Title: Cardiac plasma metabolites in high-fat-fed male C57BL/6J mice given vancomycin versus plain water

Male C57BL/6J mice on a 60%-fat diet received either plain water or vancomycin at 1 g/L in their drinking water for about 11 weeks. Taken orally, vancomycin is poorly absorbed and mainly depletes Gram-positive gut bacteria. Plasma collected by cardiac puncture was profiled by hydrophilic-interaction LC-MS in positive mode.

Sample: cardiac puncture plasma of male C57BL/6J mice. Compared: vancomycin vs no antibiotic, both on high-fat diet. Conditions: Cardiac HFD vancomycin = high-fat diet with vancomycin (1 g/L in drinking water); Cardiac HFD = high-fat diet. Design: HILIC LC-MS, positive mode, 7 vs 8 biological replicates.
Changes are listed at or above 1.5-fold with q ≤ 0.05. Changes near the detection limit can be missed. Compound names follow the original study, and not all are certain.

Of 128 compounds tested, 3 were higher and 1 lower in “Cardiac HFD vancomycin” than in “Cardiac HFD”.

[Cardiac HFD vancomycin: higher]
* Imidazolepropionic acid	9x, 7/7 agree
* N-Acetylputrescine	4.1x, 7/7 agree
* 4-Acetamidobutanoic acid	3.2x, 7/7 agree

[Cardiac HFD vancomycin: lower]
* Phenylacetylglycine	5.5x, 7/7 agree

Phenylacetylglycine, a host conjugate of phenylacetate produced by gut bacteria, falls. Imidazolepropionic acid, another microbial product, rises, as do the polyamine-related metabolites N-acetylputrescine and 4-acetamidobutanoic acid. Metronidazole-treated mice show part of the same pattern.